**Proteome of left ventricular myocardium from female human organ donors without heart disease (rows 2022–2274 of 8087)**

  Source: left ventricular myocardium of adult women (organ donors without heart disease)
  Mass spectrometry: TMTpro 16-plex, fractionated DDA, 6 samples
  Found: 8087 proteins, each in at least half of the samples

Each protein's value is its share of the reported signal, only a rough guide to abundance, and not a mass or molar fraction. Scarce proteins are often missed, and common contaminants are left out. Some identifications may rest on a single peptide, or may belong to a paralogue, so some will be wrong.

  26S proteasome non-ATPase regulatory subunit 5 (PSMD5) [Q16401] | 69 ppm
  SPATS2-like protein (SPATS2L) [Q9NUQ6] | 69 ppm
  Obscurin-like protein 1 (OBSL1) [O75147] | 69 ppm
  Glutamine--fructose-6-phosphate aminotransferase [isomerizing] 1 (GFPT1) [Q06210] | 69 ppm
  Large ribosomal subunit protein uL16 (RPL10) [P27635] | 68 ppm
  Pre-mRNA-processing factor 19 (PRPF19) [Q9UMS4] | 68 ppm
  Metaxin-3 (MTX3) [Q5HYI7] | 68 ppm
  Phosphoribosylformylglycinamidine synthase (PFAS) [O15067] | 68 ppm
  Thymocyte nuclear protein 1 (THYN1) [Q9P016] | 68 ppm
  Lysosome-associated membrane glycoprotein 1 (LAMP1) [P11279] | 68 ppm
  Insulin-like growth factor-binding protein 7 (IGFBP7) [Q16270] | 68 ppm
  Protein PRRC2C (PRRC2C) [Q9Y520] | 68 ppm
  Stromal interaction molecule 1 (STIM1) [Q13586] | 68 ppm
  Inverted formin-2 (INF2) [Q27J81] | 68 ppm
  Probable ATP-dependent RNA helicase DDX46 (DDX46) [Q7L014] | 68 ppm
  Inactive phospholipase C-like protein 2 (PLCL2) [Q9UPR0] | 68 ppm
  14-3-3 protein beta/alpha (YWHAB) [P31946] | 68 ppm
  Cleavage and polyadenylation specificity factor subunit 5 (NUDT21) [O43809] | 68 ppm
  Secernin-2 (SCRN2) [Q96FV2] | 68 ppm
  TP53-binding protein 1 (TP53BP1) [Q12888] | 68 ppm
  Complement component C8 beta chain (C8B) [P07358] | 68 ppm
  Isochorismatase domain-containing protein 2 (ISOC2) [Q96AB3] | 68 ppm
  Serum amyloid A-1 protein (SAA1) [P0DJI8] | 68 ppm
  Mesencephalic astrocyte-derived neurotrophic factor (MANF) [P55145] | 68 ppm
  Nuclear factor NF-kappa-B p105 subunit (NFKB1) [P19838] | 68 ppm
  Choline dehydrogenase, mitochondrial (CHDH) [Q8NE62] | 68 ppm
  Chaperone Ric-8A (RIC8A) [Q9NPQ8] | 68 ppm
  Syntenin-1 (SDCBP) [O00560] | 68 ppm
  CYFIP-related Rac1 interactor B (CYRIB) [Q9NUQ9] | 67 ppm
  PC4 and SFRS1-interacting protein (PSIP1) [O75475] | 67 ppm
  Glucosamine-6-phosphate deaminase 1 (GNPDA1) [P46926] | 67 ppm
  Tensin-2 (TNS2) [Q63HR2] | 67 ppm
  Protein transport protein Sec16A (SEC16A) [O15027] | 67 ppm
  Spartin (SPART) [Q8N0X7] | 67 ppm
  Protein DEK (DEK) [P35659] | 67 ppm
  Epsin-1 (EPN1) [Q9Y6I3] | 67 ppm
  Large ribosomal subunit protein uL10 (RPLP0) [P05388] | 67 ppm
  Acetyl-CoA carboxylase 2 (ACACB) [O00763] | 67 ppm
  Diphosphoinositol polyphosphate phosphohydrolase 1 (NUDT3) [O95989] | 67 ppm
  Spondin-1 (SPON1) [Q9HCB6] | 67 ppm
  Armadillo repeat-containing X-linked protein 1 (ARMCX1) [Q9P291] | 67 ppm
  Complement C2 (C2) [P06681] | 66 ppm
  Catechol O-methyltransferase domain-containing protein 1 (COMTD1) [Q86VU5] | 66 ppm
  Ras-related C3 botulinum toxin substrate 1 (RAC1) [P63000] | 66 ppm
  Large ribosomal subunit protein bL19m (MRPL19) [P49406] | 66 ppm
  ADP-ribosylation factor 4 (ARF4) [P18085] | 66 ppm
  Ras-interacting protein 1 (RASIP1) [Q5U651] | 66 ppm
  ADP-ribosylation factor GTPase-activating protein 2 (ARFGAP2) [Q8N6H7] | 66 ppm
  Activated RNA polymerase II transcriptional coactivator p15 (SUB1) [P53999] | 66 ppm
  Large ribosomal subunit protein eL34 (RPL34) [P49207] | 66 ppm
  UDP-N-acetylhexosamine pyrophosphorylase-like protein 1 (UAP1L1) [Q3KQV9] | 66 ppm
  Eukaryotic translation initiation factor 3 subunit M (EIF3M) [Q7L2H7] | 66 ppm
  Large ribosomal subunit protein bL12m (MRPL12) [P52815] | 66 ppm
  Poly(A) RNA polymerase, mitochondrial (MTPAP) [Q9NVV4] | 66 ppm
  Large ribosomal subunit protein mL45 (MRPL45) [Q9BRJ2] | 66 ppm
  NAD-dependent protein deacetylase sirtuin-2 (SIRT2) [Q8IXJ6] | 66 ppm
  Ubiquitin carboxyl-terminal hydrolase 10 (USP10) [Q14694] | 66 ppm
  Splicing factor 1 (SF1) [Q15637] | 66 ppm
  Target of Myb1 membrane trafficking protein (TOM1) [O60784] | 66 ppm
  Nucleoside diphosphate kinase A (NME1) [P15531] | 66 ppm
  Mitochondrial coenzyme A diphosphatase NUDT8 (NUDT8) [Q8WV74] | 66 ppm
  DDB1- and CUL4-associated factor 8 (DCAF8) [Q5TAQ9] | 65 ppm
  Phytanoyl-CoA dioxygenase, peroxisomal (PHYH) [O14832] | 65 ppm
  Adipocyte plasma membrane-associated protein (APMAP) [Q9HDC9] | 65 ppm
  Protein phosphatase Mn(2+)-dependent 1K (PPM1K) [Q8N3J5] | 65 ppm
  NADH-ubiquinone oxidoreductase chain 5 (MT-ND5) [P03915] | 65 ppm
  Large ribosomal subunit protein uL13 (RPL13A) [P40429] | 65 ppm
  Serine/arginine-rich splicing factor 3 (SRSF3) [P84103] | 65 ppm
  N-terminal Xaa-Pro-Lys N-methyltransferase 1 (NTMT1) [Q9BV86] | 65 ppm
  RNA-binding protein FXR1 (FXR1) [P51114] | 65 ppm
  SCRIB | 65 ppm
  Dedicator of cytokinesis protein 9 (DOCK9) [Q9BZ29] | 65 ppm
  WASH complex subunit 5 (WASHC5) [Q12768] | 65 ppm
  BRO1 domain-containing protein BROX (BROX) [Q5VW32] | 65 ppm
  Coenzyme Q-binding protein COQ10 homolog A, mitochondrial (COQ10A) [Q96MF6] | 65 ppm
  Mitochondrial potassium channel (CCDC51) [Q96ER9] | 65 ppm
  Glycine cleavage system H protein, mitochondrial (GCSH) [P23434] | 65 ppm
  Small COPII coat GTPase SAR1A (SAR1A) [Q9NR31] | 65 ppm
  Cation-dependent mannose-6-phosphate receptor (M6PR) [P20645] | 65 ppm
  Integrin alpha-5 (ITGA5) [P08648] | 65 ppm
  Complement decay-accelerating factor (CD55) [P08174] | 65 ppm
  Ragulator complex protein LAMTOR3 (LAMTOR3) [Q9UHA4] | 65 ppm
  Pre-B-cell leukemia transcription factor-interacting protein 1 (PBXIP1) [Q96AQ6] | 64 ppm
  Hematopoietic lineage cell-specific protein (HCLS1) [P14317] | 64 ppm
  Succinate dehydrogenase cytochrome b560 subunit, mitochondrial (SDHC) [Q99643] | 64 ppm
  Lipopolysaccharide-binding protein (LBP) [P18428] | 64 ppm
  Prothymosin alpha (PTMA) [P06454] | 64 ppm
  Rho guanine nucleotide exchange factor 7 (ARHGEF7) [Q14155] | 64 ppm
  RNA-binding protein 12 (RBM12) [Q9NTZ6] | 64 ppm
  Huntingtin-interacting protein 1 (HIP1) [O00291] | 64 ppm
  N-acetyl-D-glucosamine kinase (NAGK) [Q9UJ70] | 64 ppm
  METTL7B | 64 ppm
  Cytochrome c oxidase subunit 7A1, mitochondrial (COX7A1) [P24310] | 64 ppm
  Protein FAM210A (FAM210A) [Q96ND0] | 64 ppm
  Alpha-ketoglutarate-dependent dioxygenase FTO (FTO) [Q9C0B1] | 64 ppm
  Exportin-7 (XPO7) [Q9UIA9] | 64 ppm
  Ubiquitin-conjugating enzyme E2 H (UBE2H) [P62256] | 64 ppm
  Pre-mRNA-processing factor 6 (PRPF6) [O94906] | 64 ppm
  Calcium-binding protein 39-like (CAB39L) [Q9H9S4] | 64 ppm
  Pseudouridine-5'-phosphatase (PUDP) [Q08623] | 64 ppm
  MICOS complex subunit MIC13 (MICOS13) [Q5XKP0] | 64 ppm
  Spliceosome RNA helicase DDX39B (DDX39B) [Q13838] | 64 ppm
  Large ribosomal subunit protein eL37 (RPL37) [P61927] | 64 ppm
  Nucleoside diphosphate kinase 3 (NME3) [Q13232] | 64 ppm
  Ataxin-2 (ATXN2) [Q99700] | 63 ppm
  L-aminoadipate-semialdehyde dehydrogenase-phosphopantetheinyl transferase (AASDHPPT) [Q9NRN7] | 63 ppm
  Corticosteroid-binding globulin (SERPINA6) [P08185] | 63 ppm
  NAD kinase 2, mitochondrial (NADK2) [Q4G0N4] | 63 ppm
  Protoporphyrinogen oxidase (PPOX) [P50336] | 63 ppm
  UBX domain-containing protein 6 (UBXN6) [Q9BZV1] | 63 ppm
  NFU1 iron-sulfur cluster scaffold homolog, mitochondrial (NFU1) [Q9UMS0] | 63 ppm
  Large ribosomal subunit protein bL17m (MRPL17) [Q9NRX2] | 63 ppm
  Microtubule-associated protein 1S (MAP1S) [Q66K74] | 63 ppm
  Rab-interacting lysosomal protein (RILP) [Q96NA2] | 63 ppm
  All-trans-retinol 13,14-reductase (RETSAT) [Q6NUM9] | 63 ppm
  RNA cytosine C(5)-methyltransferase NSUN2 (NSUN2) [Q08J23] | 62 ppm
  F-box only protein 40 (FBXO40) [Q9UH90] | 62 ppm
  Exocyst complex component 6B (EXOC6B) [Q9Y2D4] | 62 ppm
  EPM2A-interacting protein 1 (EPM2AIP1) [Q7L775] | 62 ppm
  Endoplasmic reticulum-Golgi intermediate compartment protein 1 (ERGIC1) [Q969X5] | 62 ppm
  Mitochondrial import inner membrane translocase subunit TIM14 (DNAJC19) [Q96DA6] | 62 ppm
  Golgin subfamily A member 2 (GOLGA2) [Q08379] | 62 ppm
  ATP-dependent RNA helicase DDX3X (DDX3X) [O00571] | 62 ppm
  Striatin-3 (STRN3) [Q13033] | 62 ppm
  Mannosyl-oligosaccharide 1,2-alpha-mannosidase IA (MAN1A1) [P33908] | 62 ppm
  Peptidyl-prolyl cis-trans isomerase FKBP2 (FKBP2) [P26885] | 62 ppm
  Actin-related protein 2/3 complex subunit 5-like protein (ARPC5L) [Q9BPX5] | 62 ppm
  U1 small nuclear ribonucleoprotein A (SNRPA) [P09012] | 62 ppm
  Long-chain fatty acid transport protein 4 (SLC27A4) [Q6P1M0] | 62 ppm
  Coagulation factor XII (F12) [P00748] | 62 ppm
  Coiled-coil domain-containing protein 6 (CCDC6) [Q16204] | 62 ppm
  Trafficking protein particle complex subunit 8 (TRAPPC8) [Q9Y2L5] | 62 ppm
  Vacuolar protein sorting-associated protein 11 homolog (VPS11) [Q9H270] | 62 ppm
  Coiled-coil and C2 domain-containing protein 1A (CC2D1A) [Q6P1N0] | 61 ppm
  Large ribosomal subunit protein uL3m (MRPL3) [P09001] | 61 ppm
  Thioredoxin domain-containing protein 9 (TXNDC9) [O14530] | 61 ppm
  U8 snoRNA-decapping enzyme (NUDT16) [Q96DE0] | 61 ppm
  1-acyl-sn-glycerol-3-phosphate acyltransferase gamma (AGPAT3) [Q9NRZ7] | 61 ppm
  COX assembly mitochondrial protein homolog (CMC1) [Q7Z7K0] | 61 ppm
  Iron-sulfur cluster assembly factor IBA57, mitochondrial (IBA57) [Q5T440] | 61 ppm
  Large ribosomal subunit protein bL32m (MRPL32) [Q9BYC8] | 61 ppm
  Large ribosomal subunit protein bL28m (MRPL28) [Q13084] | 61 ppm
  Thiopurine S-methyltransferase (TPMT) [P51580] | 61 ppm
  Endothelial differentiation-related factor 1 (EDF1) [O60869] | 61 ppm
  m7GpppX diphosphatase (DCPS) [Q96C86] | 61 ppm
  CCR4-NOT transcription complex subunit 1 (CNOT1) [A5YKK6] | 61 ppm
  Angiogenin (ANG) [P03950] | 61 ppm
  Adapter molecule crk (CRK) [P46108] | 61 ppm
  Kinesin-like protein KIF1C (KIF1C) [O43896] | 61 ppm
  Kinesin-like protein KIF21A (KIF21A) [Q7Z4S6] | 61 ppm
  Selenocysteine-specific elongation factor (EEFSEC) [P57772] | 61 ppm
  Proteasome inhibitor PI31 subunit (PSMF1) [Q92530] | 61 ppm
  SURP and G-patch domain-containing protein 2 (SUGP2) [Q8IX01] | 61 ppm
  Serine/arginine-rich splicing factor 2 (SRSF2) [Q01130] | 61 ppm
  Collagen alpha-1(XXVIII) chain (COL28A1) [Q2UY09] | 61 ppm
  Macrophage mannose receptor 1 (MRC1) [P22897] | 61 ppm
  Protein phosphatase 1G (PPM1G) [O15355] | 61 ppm
  Large ribosomal subunit protein uL14m (MRPL14) [Q6P1L8] | 61 ppm
  Caprin-1 (CAPRIN1) [Q14444] | 61 ppm
  Small ribosomal subunit protein mS40 (MRPS18B) [Q9Y676] | 61 ppm
  Rab GTPase-binding effector protein 2 (RABEP2) [Q9H5N1] | 61 ppm
  Neuron navigator 1 (NAV1) [Q8NEY1] | 61 ppm
  Glycylpeptide N-tetradecanoyltransferase 1 (NMT1) [P30419] | 61 ppm
  Serine/threonine-protein phosphatase 2A catalytic subunit alpha isoform (PPP2CA) [P67775] | 60 ppm
  Transmembrane protein 245 (TMEM245) [Q9H330] | 60 ppm
  Gamma-synuclein (SNCG) [O76070] | 60 ppm
  Ataxin-2-like protein (ATXN2L) [Q8WWM7] | 60 ppm
  Serine protease HTRA2, mitochondrial (HTRA2) [O43464] | 60 ppm
  Interferon regulatory factor 6 (IRF6) [O14896] | 60 ppm
  Alanine--tRNA ligase, mitochondrial (AARS2) [Q5JTZ9] | 60 ppm
  Histone H1.5 (H1-5) [P16401] | 60 ppm
  Phosphomevalonate kinase (PMVK) [Q15126] | 60 ppm
  Transmembrane protein 11, mitochondrial (TMEM11) [P17152] | 60 ppm
  Cleavage and polyadenylation specificity factor subunit 6 (CPSF6) [Q16630] | 60 ppm
  Insulin receptor (INSR) [P06213] | 60 ppm
  Thrombospondin type-1 domain-containing protein 4 (THSD4) [Q6ZMP0] | 60 ppm
  NADH dehydrogenase (ubiquinone) complex I, assembly factor 6 (NDUFAF6) [Q330K2] | 60 ppm
  Large ribosomal subunit protein uL13m (MRPL13) [Q9BYD1] | 60 ppm
  ATP synthase F(0) complex subunit k, mitochondrial (ATP5MK) [Q96IX5] | 60 ppm
  Purine nucleoside phosphorylase (PNP) [P00491] | 60 ppm
  Poly(U)-binding-splicing factor PUF60 (PUF60) [Q9UHX1] | 60 ppm
  Pikachurin (EGFLAM) [Q63HQ2] | 60 ppm
  F-actin-capping protein subunit alpha-1 (CAPZA1) [P52907] | 60 ppm
  ATP-binding cassette sub-family F member 1 (ABCF1) [Q8NE71] | 60 ppm
  TAR DNA-binding protein 43 (TARDBP) [Q13148] | 60 ppm
  WD repeat-containing protein 82 (WDR82) [Q6UXN9] | 60 ppm
  Farnesyl pyrophosphate synthase (FDPS) [P14324] | 60 ppm
  Transmembrane emp24 domain-containing protein 9 (TMED9) [Q9BVK6] | 60 ppm
  Ubiquitin-like protein 4A (UBL4A) [P11441] | 60 ppm
  Inter-alpha-trypsin inhibitor heavy chain H3 (ITIH3) [Q06033] | 60 ppm
  MICOS complex subunit MIC25 (CHCHD6) [Q9BRQ6] | 59 ppm
  Importin subunit alpha-7 (KPNA6) [O60684] | 59 ppm
  Peripherin (PRPH) [P41219] | 59 ppm
  Chronophin (PDXP) [Q96GD0] | 59 ppm
  Ribosomal L1 domain-containing protein 1 (RSL1D1) [O76021] | 59 ppm
  Complex III assembly factor LYRM7 (LYRM7) [Q5U5X0] | 59 ppm
  CUGBP Elav-like family member 2 (CELF2) [O95319] | 59 ppm
  Acyl-CoA-binding domain-containing protein 5 (ACBD5) [Q5T8D3] | 59 ppm
  COMM domain-containing protein 9 (COMMD9) [Q9P000] | 59 ppm
  Charged multivesicular body protein 2b (CHMP2B) [Q9UQN3] | 59 ppm
  Phenylalanine--tRNA ligase alpha subunit (FARSA) [Q9Y285] | 59 ppm
  Transforming growth factor beta-1-induced transcript 1 protein (TGFB1I1) [O43294] | 59 ppm
  Nuclease EXOG, mitochondrial (EXOG) [Q9Y2C4] | 59 ppm
  Enolase-phosphatase E1 (ENOPH1) [Q9UHY7] | 59 ppm
  Thyroxine-binding globulin (SERPINA7) [P05543] | 59 ppm
  Lipid droplet assembly factor 1 (LDAF1) [Q96B96] | 59 ppm
  NHP2-like protein 1 (SNU13) [P55769] | 59 ppm
  LIM and senescent cell antigen-like-containing domain protein 2 (LIMS2) [Q7Z4I7] | 59 ppm
  Arf-GAP domain and FG repeat-containing protein 1 (AGFG1) [P52594] | 59 ppm
  Kinesin-like protein KIF13A (KIF13A) [Q9H1H9] | 59 ppm
  AP-2 complex subunit alpha-2 (AP2A2) [O94973] | 59 ppm
  Glycerol-3-phosphate acyltransferase 3 (GPAT3) [Q53EU6] | 59 ppm
  Cytochrome c oxidase subunit 1 (MT-CO1) [P00395] | 59 ppm
  Periplakin (PPL) [O60437] | 59 ppm
  Guanine nucleotide-binding protein G(o) subunit alpha (GNAO1) [P09471] | 58 ppm
  Immunoglobulin-binding protein 1 (IGBP1) [P78318] | 58 ppm
  Syntaxin-7 (STX7) [O15400] | 58 ppm
  Protein farnesyltransferase/geranylgeranyltransferase type-1 subunit alpha (FNTA) [P49354] | 58 ppm
  Vacuolar protein sorting-associated protein 28 homolog (VPS28) [Q9UK41] | 58 ppm
  Copper transport protein ATOX1 (ATOX1) [O00244] | 58 ppm
  Tubulin--tyrosine ligase-like protein 12 (TTLL12) [Q14166] | 58 ppm
  Corrinoid adenosyltransferase MMAB (MMAB) [Q96EY8] | 58 ppm
  Histone H1.4 (H1-4) [P10412] | 58 ppm
  NADH dehydrogenase [ubiquinone] 1 beta subcomplex subunit 2, mitochondrial (NDUFB2) [O95178] | 58 ppm
  Ubiquitin-fold modifier 1 (UFM1) [P61960] | 58 ppm
  Replication protein A 70 kDa DNA-binding subunit (RPA1) [P27694] | 58 ppm
  Vacuolar protein sorting-associated protein 45 (VPS45) [Q9NRW7] | 58 ppm
  GRB10-interacting GYF protein 2 (GIGYF2) [Q6Y7W6] | 58 ppm
  Ubiquitin-protein ligase E3C (UBE3C) [Q15386] | 58 ppm
  Splicing regulator ARVCF (ARVCF) [O00192] | 58 ppm
  Heparin cofactor 2 (SERPIND1) [P05546] | 58 ppm
  Synapse-associated protein 1 (SYAP1) [Q96A49] | 58 ppm
  Small ribosomal subunit protein eS28 (RPS28) [P62857] | 58 ppm
  CD109 antigen (CD109) [Q6YHK3] | 58 ppm
  SWI/SNF complex subunit SMARCC2 (SMARCC2) [Q8TAQ2] | 58 ppm
  Mitochondrial inner membrane protein OXA1L (OXA1L) [Q15070] | 58 ppm
  Tubulin-specific chaperone D (TBCD) [Q9BTW9] | 58 ppm
  Haloacid dehalogenase-like hydrolase domain-containing protein 3 (HDHD3) [Q9BSH5] | 57 ppm
  Thioredoxin domain-containing protein 12 (TXNDC12) [O95881] | 57 ppm
  Alanyl-tRNA editing protein Aarsd1 (AARSD1) [Q9BTE6] | 57 ppm
  Serum paraoxonase/arylesterase 1 (PON1) [P27169] | 57 ppm
  Leucine-rich repeat-containing protein 59 (LRRC59) [Q96AG4] | 57 ppm
  Amyloid-beta precursor protein (APP) [P05067] | 57 ppm
  Ankyrin repeat and MYND domain-containing protein 2 (ANKMY2) [Q8IV38] | 57 ppm
  SUN domain-containing protein 1 (SUN1) [O94901] | 57 ppm
  Proteasome subunit beta type-4 (PSMB4) [P28070] | 57 ppm
  Mitochondrial import receptor subunit TOM22 homolog (TOMM22) [Q9NS69] | 57 ppm
  TSPO | 57 ppm
  Rho GTPase-activating protein 5 (ARHGAP5) [Q13017] | 57 ppm
  28 kDa heat- and acid-stable phosphoprotein (PDAP1) [Q13442] | 57 ppm
  DnaJ homolog subfamily B member 5 (DNAJB5) [O75953] | 57 ppm
  Beta-1,3-glucosyltransferase (B3GLCT) [Q6Y288] | 57 ppm
  Dynactin subunit 5 (DCTN5) [Q9BTE1] | 57 ppm